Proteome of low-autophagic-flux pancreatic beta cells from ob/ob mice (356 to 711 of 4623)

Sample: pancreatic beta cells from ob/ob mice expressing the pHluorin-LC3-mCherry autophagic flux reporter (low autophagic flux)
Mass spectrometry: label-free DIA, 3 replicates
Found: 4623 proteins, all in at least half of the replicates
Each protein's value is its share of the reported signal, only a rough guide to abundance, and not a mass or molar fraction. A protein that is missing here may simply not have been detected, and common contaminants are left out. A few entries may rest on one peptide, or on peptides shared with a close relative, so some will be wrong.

Ppib (Peptidyl-prolyl cis-trans isomerase B)	440 ppm
Sorbs2 (Sorbin and SH3 domain-containing protein 2)	430 ppm
RPL23 (Large ribosomal subunit protein uL14)	430 ppm
Tmed5 (Transmembrane emp24 domain-containing protein 5)	430 ppm
Flnb (Filamin-B)	430 ppm
Akr1a1 (Aldo-keto reductase family 1 member A1)	430 ppm
Sec23ip (SEC23-interacting protein)	430 ppm
Rpn2 (Dolichyl-diphosphooligosaccharide--protein glycosyltransferase subunit 2)	430 ppm
Rpl9 (Large ribosomal subunit protein uL6)	430 ppm
Prrc1 (Protein PRRC1)	430 ppm
Sdf2l1 (Stromal cell-derived factor 2-like protein 1)	420 ppm
Hspa9 (Stress-70 protein, mitochondrial)	420 ppm
Psma7 (Proteasome subunit alpha type-7)	420 ppm
Hspa4l/Hspa4/Hsph1 (Heat shock 70 kDa protein 4L)	420 ppm
Cpq (Carboxypeptidase Q)	420 ppm
Dnajb11 (DnaJ homolog subfamily B member 11)	420 ppm
PSMA6 (Proteasome subunit alpha type-6)	420 ppm
Ndufs2 (NADH dehydrogenase [ubiquinone] iron-sulfur protein 2, mitochondrial)	420 ppm
FBL (rRNA 2'-O-methyltransferase fibrillarin)	410 ppm
Idh3a (Isocitrate dehydrogenase [NAD] subunit alpha, mitochondrial)	410 ppm
Gars1 (Glycine--tRNA ligase)	410 ppm
Grhpr (Glyoxylate reductase/hydroxypyruvate reductase)	410 ppm
Arl1 (ADP-ribosylation factor-like protein 1)	410 ppm
Atp5mg (ATP synthase F(0) complex subunit g, mitochondrial)	410 ppm
Mtch2 (Mitochondrial carrier homolog 2)	410 ppm
Ndufv1 (NADH dehydrogenase [ubiquinone] flavoprotein 1, mitochondrial)	410 ppm
Vapa (Vesicle-associated membrane protein-associated protein A)	410 ppm
Srp9 (Signal recognition particle 9 kDa protein)	410 ppm
Ndufb8 (NADH dehydrogenase [ubiquinone] 1 beta subcomplex subunit 8, mitochondrial)	410 ppm
Pgrmc1 (Membrane-associated progesterone receptor component 1)	410 ppm
St13 (Hsc70-interacting protein)	410 ppm
Thbs1 (Thrombospondin-1)	410 ppm
Txndc12 (Thioredoxin domain-containing protein 12)	400 ppm
Wfs1 (Wolframin)	400 ppm
Gmds (GDP-mannose 4,6 dehydratase)	400 ppm
Psmb4 (Proteasome subunit beta type-4)	400 ppm
Ahcy (Adenosylhomocysteinase)	400 ppm
Esd (S-formylglutathione hydrolase)	400 ppm
Ptbp1 (Polypyrimidine tract-binding protein 1)	400 ppm
Stx5 (Syntaxin-5)	400 ppm
Ptpa (Serine/threonine-protein phosphatase 2A activator)	400 ppm
PSMC2 (26S proteasome regulatory subunit 7)	400 ppm
Ttr (Transthyretin)	390 ppm
ATP6V1E1 (V-type proton ATPase subunit E 1)	390 ppm
Lyplal1 (Lysophospholipase-like protein 1)	390 ppm
Iqgap2/Iqgap1 (Ras GTPase-activating-like protein IQGAP2)	390 ppm
Ssr4 (Translocon-associated protein subunit delta)	390 ppm
VMA21 (Vacuolar ATPase assembly integral membrane protein VMA21)	390 ppm
Pgrmc2 (Membrane-associated progesterone receptor component 2)	390 ppm
Stip1 (Stress-induced-phosphoprotein 1)	390 ppm
Lta4h (Leukotriene A-4 hydrolase)	390 ppm
Sdhb (Succinate dehydrogenase [ubiquinone] iron-sulfur subunit, mitochondrial)	390 ppm
Hid1 (Protein HID1)	390 ppm
Arhgdia (Rho GDP-dissociation inhibitor 1)	380 ppm
RBMX (RNA-binding motif protein, X chromosome)	380 ppm
Ogdh (2-oxoglutarate dehydrogenase complex component E1)	380 ppm
Erp29 (Endoplasmic reticulum resident protein 29)	380 ppm
Pgm3 (Phosphoacetylglucosamine mutase)	380 ppm
Hnrnpl (Heterogeneous nuclear ribonucleoprotein L)	380 ppm
Rab5c/Rab5a (Ras-related protein Rab-5C)	370 ppm
Maob (Amine oxidase [flavin-containing] B)	370 ppm
Pgm1 (Phosphoglucomutase-1)	370 ppm
Gpi (Glucose-6-phosphate isomerase)	370 ppm
Dnpep (Aspartyl aminopeptidase)	370 ppm
Serpinb6 (Serpin B6)	370 ppm
Mogs (Mannosyl-oligosaccharide glucosidase)	370 ppm
H2ac4/H2ac6/H2ac7/… (Histone H2A type 1-B)	370 ppm
Atp6v1a (V-type proton ATPase catalytic subunit A)	370 ppm
Suclg2 (Succinate--CoA ligase [GDP-forming] subunit beta, mitochondrial)	370 ppm
SPP2 (Secreted phosphoprotein 24)	370 ppm
Ndufs1 (NADH-ubiquinone oxidoreductase 75 kDa subunit, mitochondrial)	370 ppm
Cct4 (T-complex protein 1 subunit delta)	370 ppm
Elavl1 (ELAV-like protein 1)	370 ppm
Fn1 (Fibronectin)	370 ppm
Pgd (6-phosphogluconate dehydrogenase, decarboxylating)	370 ppm
Pcca (Propionyl-CoA carboxylase alpha chain, mitochondrial)	370 ppm
PSMC5 (26S proteasome regulatory subunit 8)	360 ppm
Tpt1 (Translationally-controlled tumor protein)	360 ppm
Abat (4-aminobutyrate aminotransferase, mitochondrial)	360 ppm
STT3A (Dolichyl-diphosphooligosaccharide--protein glycosyltransferase subunit STT3A)	360 ppm
Arxes1/Arxes2 (Adipocyte-related X-chromosome expressed sequence 1)	360 ppm
Atp5mj (ATP synthase F(0) complex subunit j, mitochondrial)	360 ppm
Ndufv2 (NADH dehydrogenase [ubiquinone] flavoprotein 2, mitochondrial)	360 ppm
ARPC2 (Actin-related protein 2/3 complex subunit 2)	360 ppm
PSMD14 (26S proteasome non-ATPase regulatory subunit 14)	360 ppm
Rab2a (Ras-related protein Rab-2A)	360 ppm
Oxsr1 (Serine/threonine-protein kinase OSR1)	360 ppm
SYNCRIP (Heterogeneous nuclear ribonucleoprotein Q)	360 ppm
Sfpq (Splicing factor, proline- and glutamine-rich)	360 ppm
Akr1c13 (Aldo-keto reductase family 1 member C13)	360 ppm
Glo1 (Lactoylglutathione lyase)	350 ppm
Hmgb2 (High mobility group protein B2)	350 ppm
Col1a1 (Collagen alpha-1(I) chain)	350 ppm
Iqgap1 (Ras GTPase-activating-like protein IQGAP1)	350 ppm
Ndufa13 (NADH dehydrogenase [ubiquinone] 1 alpha subcomplex subunit 13)	350 ppm
Nomo1 (BOS complex subunit NOMO1)	350 ppm
Macf1 (Microtubule-actin cross-linking factor 1, isoforms 1/2/3/4)	350 ppm
Rars1 (Arginine--tRNA ligase, cytoplasmic)	350 ppm
Tufm (Elongation factor Tu, mitochondrial)	350 ppm
SELENOF (Selenoprotein F)	350 ppm
PPP2R1A (Serine/threonine-protein phosphatase 2A 65 kDa regulatory subunit A alpha isoform)	350 ppm
Arhgap1 (Rho GTPase-activating protein 1)	350 ppm
Eif3c (Eukaryotic translation initiation factor 3 subunit C)	350 ppm
Pgk2/Pgk1 (Phosphoglycerate kinase 2)	350 ppm
Psmb1 (Proteasome subunit beta type-1)	350 ppm
Ddx3x (ATP-dependent RNA helicase DDX3X)	350 ppm
Bpnt1 (3'(2'),5'-bisphosphate nucleotidase 1)	340 ppm
Eif3f (Eukaryotic translation initiation factor 3 subunit F)	340 ppm
Gpd2 (Glycerol-3-phosphate dehydrogenase, mitochondrial)	340 ppm
Mia3 (Transport and Golgi organization protein 1 homolog)	340 ppm
ACTR3 (Actin-related protein 3)	340 ppm
Nars1 (Asparagine--tRNA ligase, cytoplasmic)	340 ppm
Hnrnpu (Heterogeneous nuclear ribonucleoprotein U)	340 ppm
Scg3 (Secretogranin-3)	340 ppm
Slc25a12 (Electrogenic aspartate/glutamate antiporter SLC25A12, mitochondrial)	340 ppm
Pa2g4 (Proliferation-associated protein 2G4)	340 ppm
Anxa7 (Annexin A7)	340 ppm
Got1 (Aspartate aminotransferase, cytoplasmic)	340 ppm
Sptan1 (Spectrin alpha chain, non-erythrocytic 1)	330 ppm
Psmb6 (Proteasome subunit beta type-6)	330 ppm
CLTB (Clathrin light chain B)	330 ppm
Map2 (Microtubule-associated protein 2)	330 ppm
Man1a1 (Mannosyl-oligosaccharide 1,2-alpha-mannosidase IA)	330 ppm
Scp2 (Sterol carrier protein 2)	330 ppm
Gsn (Gelsolin)	330 ppm
Tmed3 (Transmembrane emp24 domain-containing protein 3)	330 ppm
Prkar1b (cAMP-dependent protein kinase type I-beta regulatory subunit)	330 ppm
Sec63 (Translocation protein SEC63 homolog)	330 ppm
Cct6a (T-complex protein 1 subunit zeta)	330 ppm
Aldh9a1 (4-trimethylaminobutyraldehyde dehydrogenase)	330 ppm
Ergic1 (Endoplasmic reticulum-Golgi intermediate compartment protein 1)	330 ppm
IGFBP2 (Insulin-like growth factor-binding protein 2)	330 ppm
Sub1 (Activated RNA polymerase II transcriptional coactivator p15)	320 ppm
Phb2 (Prohibitin-2)	320 ppm
Lasp1 (LIM and SH3 domain protein 1)	320 ppm
Txndc5 (Thioredoxin domain-containing protein 5)	320 ppm
EWSR1 (RNA-binding protein EWS)	320 ppm
Srm (Spermidine synthase)	320 ppm
Srp68 (Signal recognition particle subunit SRP68)	320 ppm
Tcp1 (T-complex protein 1 subunit alpha)	320 ppm
SPCS2 (Signal peptidase complex subunit 2)	320 ppm
Mthfd1 (C-1-tetrahydrofolate synthase, cytoplasmic)	320 ppm
SEC61B (Protein transport protein Sec61 subunit beta)	320 ppm
Rtcb (RNA-splicing ligase RtcB homolog)	320 ppm
Uqcrfs1 (Cytochrome b-c1 complex subunit Rieske, mitochondrial)	320 ppm
Psmb5 (Proteasome subunit beta type-5)	320 ppm
Vwa8 (von Willebrand factor A domain-containing protein 8)	320 ppm
Eif2s3x (Eukaryotic translation initiation factor 2 subunit 3, X-linked)	320 ppm
Dlst (Dihydrolipoyllysine-residue succinyltransferase component of 2-oxoglutarate dehydrogenase complex, mitochondrial)	310 ppm
Vnn1 (Pantetheinase)	310 ppm
Gna11 (Guanine nucleotide-binding protein subunit alpha-11)	310 ppm
SRSF7 (Serine/arginine-rich splicing factor 7)	310 ppm
Fam151a (Protein FAM151A)	310 ppm
Hsph1 (Heat shock protein 105 kDa)	310 ppm
Txnrd1 (Thioredoxin reductase 1, cytoplasmic)	310 ppm
Atp5f1d (ATP synthase F(1) complex subunit delta, mitochondrial)	310 ppm
Arfgap3 (ADP-ribosylation factor GTPase-activating protein 3)	310 ppm
Mapre3 (Microtubule-associated protein RP/EB family member 3)	310 ppm
Rps3a (Small ribosomal subunit protein eS1)	310 ppm
Ckmt1 (Creatine kinase U-type, mitochondrial)	310 ppm
Chgb (Secretogranin-1)	310 ppm
Lmna (Prelamin-A/C)	300 ppm
Eif3a (Eukaryotic translation initiation factor 3 subunit A)	300 ppm
Psma2 (Proteasome subunit alpha type-2)	300 ppm
Dld (Dihydrolipoyl dehydrogenase, mitochondrial)	300 ppm
Spock2 (Testican-2)	300 ppm
Eif2s1 (Eukaryotic translation initiation factor 2 subunit 1)	300 ppm
Abracl (Costars family protein ABRACL)	300 ppm
Hsd17b10 (3-hydroxyacyl-CoA dehydrogenase type-2)	300 ppm
Slc25a1 (Tricarboxylate transport protein, mitochondrial)	300 ppm
Hspa13 (Heat shock 70 kDa protein 13)	300 ppm
Pura (Transcriptional activator protein Pur-alpha)	300 ppm
Ptbp3 (Polypyrimidine tract-binding protein 3)	300 ppm
Tmem109 (Voltage-gated monoatomic cation channel TMEM109)	300 ppm
ETF1 (Eukaryotic peptide chain release factor subunit 1)	300 ppm
Apmap (Adipocyte plasma membrane-associated protein)	290 ppm
Hdlbp (Vigilin)	290 ppm
NCALD (Neurocalcin-delta)	290 ppm
Apoo (MICOS complex subunit Mic26)	290 ppm
Prdx2 (Peroxiredoxin-2)	290 ppm
Vkorc1 (Vitamin K epoxide reductase complex subunit 1)	290 ppm
Golga4 (Golgin subfamily A member 4)	290 ppm
Fubp1 (Far upstream element-binding protein 1)	290 ppm
Ufl1 (E3 UFM1-protein ligase 1)	290 ppm
Sdha (Succinate dehydrogenase [ubiquinone] flavoprotein subunit, mitochondrial)	290 ppm
Mapt (Microtubule-associated protein tau)	290 ppm
Eif5 (Eukaryotic translation initiation factor 5)	290 ppm
Sec13 (Protein SEC13 homolog)	290 ppm
UBE2N (Ubiquitin-conjugating enzyme E2 N)	290 ppm
Psmd6 (26S proteasome non-ATPase regulatory subunit 6)	290 ppm
Sf3b1 (Splicing factor 3B subunit 1)	290 ppm
Srp54 (Signal recognition particle subunit SRP54)	290 ppm
UBFD1 (Ubiquitin domain-containing protein UBFD1)	290 ppm
Decr1 (2,4-dienoyl-CoA reductase [(3E)-enoyl-CoA-producing], mitochondrial)	290 ppm
Cct7 (T-complex protein 1 subunit eta)	290 ppm
Dnajb9 (DnaJ homolog subfamily B member 9)	290 ppm
Tmpo (Lamina-associated polypeptide 2, isoforms beta/delta/epsilon/gamma)	280 ppm
Ndufs8 (NADH dehydrogenase [ubiquinone] iron-sulfur protein 8, mitochondrial)	280 ppm
Lpcat3 (Lysophospholipid acyltransferase 5)	280 ppm
Khsrp (Far upstream element-binding protein 2)	280 ppm
Dync1h1 (Cytoplasmic dynein 1 heavy chain 1)	280 ppm
Anpep (Aminopeptidase N)	280 ppm
Atp1b1 (Sodium/potassium-transporting ATPase subunit beta-1)	280 ppm
Pgm2 (Phosphopentomutase)	280 ppm
Rnpep (Aminopeptidase B)	280 ppm
Guk1 (Guanylate kinase)	280 ppm
GET3 (ATPase GET3)	280 ppm
Psmd7 (26S proteasome non-ATPase regulatory subunit 7)	280 ppm
Gfpt1 (Glutamine--fructose-6-phosphate aminotransferase [isomerizing] 1)	280 ppm
COX7C (Cytochrome c oxidase subunit 7C, mitochondrial)	280 ppm
Lmnb1/Lmnb2/Lmna (Lamin-B1)	280 ppm
Echs1 (Enoyl-CoA hydratase, mitochondrial)	280 ppm
Pafah1b3 (Platelet-activating factor acetylhydrolase IB subunit alpha1)	280 ppm
PSMA4 (Proteasome subunit alpha type-4)	280 ppm
Acadl (Long-chain specific acyl-CoA dehydrogenase, mitochondrial)	280 ppm
Blmh (Bleomycin hydrolase)	280 ppm
RHOC/RHOA (Rho-related GTP-binding protein RhoC)	280 ppm
Farsb (Phenylalanine--tRNA ligase beta subunit)	280 ppm
Scfd1 (Sec1 family domain-containing protein 1)	280 ppm
Hnrnpc (Heterogeneous nuclear ribonucleoproteins C1/C2)	280 ppm
Pccb (Propionyl-CoA carboxylase beta chain, mitochondrial)	280 ppm
Sucla2 (Succinate--CoA ligase [ADP-forming] subunit beta, mitochondrial)	280 ppm
Pdk3 ([Pyruvate dehydrogenase (acetyl-transferring)] kinase isozyme 3, mitochondrial)	280 ppm
Isoc1 (Isochorismatase domain-containing protein 1)	270 ppm
MYL12B/MYL12A/MYL9 (Myosin regulatory light chain 12B)	270 ppm
Ndufs7 (NADH dehydrogenase [ubiquinone] iron-sulfur protein 7, mitochondrial)	270 ppm
Cad (Multifunctional protein CAD)	270 ppm
Ndufa10 (NADH dehydrogenase [ubiquinone] 1 alpha subcomplex subunit 10, mitochondrial)	270 ppm
Gstm5 (Glutathione S-transferase Mu 5)	270 ppm
Plpbp (Pyridoxal phosphate homeostasis protein)	270 ppm
Impa1 (Inositol monophosphatase 1)	270 ppm
Lrrc47 (Leucine-rich repeat-containing protein 47)	270 ppm
SNRPE (Small nuclear ribonucleoprotein E)	270 ppm
Erh (Enhancer of rudimentary homolog)	270 ppm
Nudt5 (ADP-sugar pyrophosphatase)	270 ppm
ACP1 (Low molecular weight phosphotyrosine protein phosphatase)	270 ppm
Aldh1a3 (Retinaldehyde dehydrogenase 3)	270 ppm
Arl8a (ADP-ribosylation factor-like protein 8A)	270 ppm
Macroh2a2 (Core histone macro-H2A.2)	270 ppm
Psma3 (Proteasome subunit alpha type-3)	270 ppm
Mmut (Methylmalonyl-CoA mutase, mitochondrial)	270 ppm
SUMO3/SUMO2/SUMO4 (Small ubiquitin-related modifier 3)	270 ppm
Dctn2 (Dynactin subunit 2)	270 ppm
Ndufa1 (NADH dehydrogenase [ubiquinone] 1 alpha subcomplex subunit 1)	260 ppm
Gnas (Guanine nucleotide-binding protein G(s) subunit alpha isoforms XLas)	260 ppm
Phgdh (D-3-phosphoglycerate dehydrogenase)	260 ppm
Atic (Bifunctional purine biosynthesis protein ATIC)	260 ppm
Capza1/Capza2 (F-actin-capping protein subunit alpha-1)	260 ppm
Comp (Cartilage oligomeric matrix protein)	260 ppm
Nsfl1c (NSFL1 cofactor p47)	260 ppm
Emilin1 (EMILIN-1)	260 ppm
DAD1 (Dolichyl-diphosphooligosaccharide--protein glycosyltransferase subunit DAD1)	260 ppm
Tars1 (Threonine--tRNA ligase 1, cytoplasmic)	260 ppm
Acads (Short-chain specific acyl-CoA dehydrogenase, mitochondrial)	260 ppm
Gmps (GMP synthase [glutamine-hydrolyzing])	260 ppm
Myef2 (Myelin expression factor 2)	260 ppm
Park7 (Parkinson disease protein 7 homolog)	260 ppm
Kpnb1 (Importin subunit beta-1)	260 ppm
Anp32a/Anp32b (Acidic leucine-rich nuclear phosphoprotein 32 family member A)	260 ppm
UBE2M (NEDD8-conjugating enzyme Ubc12)	260 ppm
Hdac1/Hdac2 (Histone deacetylase 1)	250 ppm
Derl1 (Derlin-1)	250 ppm
Eif3k (Eukaryotic translation initiation factor 3 subunit K)	250 ppm
Samm50 (Sorting and assembly machinery component 50 homolog)	250 ppm
SRSF3 (Serine/arginine-rich splicing factor 3)	250 ppm
Fsd1l (FSD1-like protein)	250 ppm
Sacm1l (Phosphatidylinositol-3-phosphatase SAC1)	250 ppm
Arl8b (ADP-ribosylation factor-like protein 8B)	250 ppm
RPS20 (Small ribosomal subunit protein uS10)	250 ppm
Hnrnpul2 (Heterogeneous nuclear ribonucleoprotein U-like protein 2)	250 ppm
Atp13a1 (Endoplasmic reticulum transmembrane helix translocase)	250 ppm
Sod2 (Superoxide dismutase [Mn], mitochondrial)	250 ppm
Rab37 (Ras-related protein Rab-37)	250 ppm
Cap1 (Adenylyl cyclase-associated protein 1)	250 ppm
Eif4g1 (Eukaryotic translation initiation factor 4 gamma 1)	250 ppm
PSMD11 (26S proteasome non-ATPase regulatory subunit 11)	250 ppm
H2BC12/H2BC12L/H2BC5/… (Histone H2B type 1-K)	250 ppm
SNRPD3 (Small nuclear ribonucleoprotein Sm D3)	250 ppm
Glod4 (Glyoxalase domain-containing protein 4)	250 ppm
Pdap1 (28 kDa heat- and acid-stable phosphoprotein)	250 ppm
Eif4g2 (Eukaryotic translation initiation factor 4 gamma 2)	250 ppm
Ywhah (14-3-3 protein eta)	250 ppm
Fkbp3 (Peptidyl-prolyl cis-trans isomerase FKBP3)	250 ppm
Sars1 (Serine--tRNA ligase, cytoplasmic)	250 ppm
Aldh6a1 (Methylmalonate-semialdehyde/malonate-semialdehyde dehydrogenase [acylating], mitochondrial)	250 ppm
Kti12 (Protein KTI12 homolog)	250 ppm
Dlat (Dihydrolipoyllysine-residue acetyltransferase component of pyruvate dehydrogenase complex, mitochondrial)	240 ppm
Ola1 (Obg-like ATPase 1)	240 ppm
Psmd4 (26S proteasome non-ATPase regulatory subunit 4)	240 ppm
Gorasp2 (Golgi reassembly-stacking protein 2)	240 ppm
Tardbp (TAR DNA-binding protein 43)	240 ppm
Gstp1 (Glutathione S-transferase P 1)	240 ppm
Txndc17 (Thioredoxin domain-containing protein 17)	240 ppm
Gstz1 (Maleylacetoacetate isomerase)	240 ppm
Naxe (NAD(P)H-hydrate epimerase)	240 ppm
H1-0 (Histone H1.0)	240 ppm
Acyp1 (Acylphosphatase-1)	240 ppm
Capza2 (F-actin-capping protein subunit alpha-2)	240 ppm
Ak2 (Adenylate kinase 2, mitochondrial)	240 ppm
Gpx1 (Glutathione peroxidase 1)	240 ppm
Ap2m1 (AP-2 complex subunit mu)	240 ppm
Sfxn3 (Sideroflexin-3)	240 ppm
Atp6v1h (V-type proton ATPase subunit H)	240 ppm
Papss2 (Bifunctional 3'-phosphoadenosine 5'-phosphosulfate synthase 2)	240 ppm
Ndufb5 (NADH dehydrogenase [ubiquinone] 1 beta subcomplex subunit 5, mitochondrial)	240 ppm
Itih4 (Inter alpha-trypsin inhibitor, heavy chain 4)	240 ppm
Gpx3 (Glutathione peroxidase 3)	240 ppm
Actn1 (Alpha-actinin-1)	240 ppm
Mtco2 (Cytochrome c oxidase subunit 2)	240 ppm
PTGES3 (Prostaglandin E synthase 3)	240 ppm
Cpd (Carboxypeptidase D)	230 ppm
Tm9sf4 (Transmembrane 9 superfamily member 4)	230 ppm
Dars1 (Aspartate--tRNA ligase, cytoplasmic)	230 ppm
Ap1b1 (AP-1 complex subunit beta-1)	230 ppm
Ap3m1 (AP-3 complex subunit mu-1)	230 ppm
Sptbn1 (Spectrin beta chain, non-erythrocytic 1)	230 ppm
Rplp1 (Large ribosomal subunit protein P1)	230 ppm
Ssr3 (Translocon-associated protein subunit gamma)	230 ppm
Fasn (Fatty acid synthase)	230 ppm
TUBB2A/TUBB2B (Tubulin beta-2A chain)	230 ppm
Gc (Vitamin D-binding protein)	230 ppm
C1galt1 (Glycoprotein-N-acetylgalactosamine 3-beta-galactosyltransferase 1)	230 ppm
RPS27 (Small ribosomal subunit protein eS27)	230 ppm
RPL31 (Large ribosomal subunit protein eL31)	230 ppm
Morf4l2 (Mortality factor 4-like protein 2)	230 ppm
Npepps (Puromycin-sensitive aminopeptidase)	230 ppm
Cenpv (Centromere protein V)	230 ppm
Glt8d1 (Glycosyltransferase 8 domain-containing protein 1)	230 ppm
Cpt2 (Carnitine O-palmitoyltransferase 2, mitochondrial)	230 ppm
Pfkfb2 (6-phosphofructo-2-kinase/fructose-2,6-bisphosphatase 2)	230 ppm
Eif2b4 (Translation initiation factor eIF2B subunit delta)	230 ppm
Srprb (Signal recognition particle receptor subunit beta)	230 ppm
Aldh1l2 (Mitochondrial 10-formyltetrahydrofolate dehydrogenase)	230 ppm
RPL8 (Large ribosomal subunit protein uL2)	230 ppm
Uqcrc2 (Cytochrome b-c1 complex subunit 2, mitochondrial)	230 ppm
Aldh5a1 (Succinate-semialdehyde dehydrogenase, mitochondrial)	230 ppm
Atp5pd (ATP synthase peripheral stalk subunit d, mitochondrial)	220 ppm
Ndufb10 (NADH dehydrogenase [ubiquinone] 1 beta subcomplex subunit 10)	220 ppm
Ptms (Parathymosin)	220 ppm
Psmb2 (Proteasome subunit beta type-2)	220 ppm
Pecr (Peroxisomal trans-2-enoyl-CoA reductase)	220 ppm
Qars1 (Glutamine--tRNA ligase)	220 ppm
Nop58 (Nucleolar protein 58)	220 ppm
EIF4A3 (Eukaryotic initiation factor 4A-III)	220 ppm
Faf2 (FAS-associated factor 2)	220 ppm
Puf60 (Poly(U)-binding-splicing factor PUF60)	220 ppm
Adh1 (Alcohol dehydrogenase 1)	220 ppm
Prdx4 (Peroxiredoxin-4)	220 ppm
SF3B3 (Splicing factor 3B subunit 3)	220 ppm
Bcat2 (Branched-chain-amino-acid aminotransferase, mitochondrial)	220 ppm
Hba (Hemoglobin subunit alpha)	220 ppm
Ccdc51 (Mitochondrial potassium channel)	220 ppm
Tmem167a (Protein kish-A)	220 ppm
Bpnt2 (Golgi-resident adenosine 3',5'-bisphosphate 3'-phosphatase)	220 ppm
GNB1/GNB2 (Guanine nucleotide-binding protein G(I)/G(S)/G(T) subunit beta-1)	220 ppm
Tm9sf3 (Transmembrane 9 superfamily member 3)	220 ppm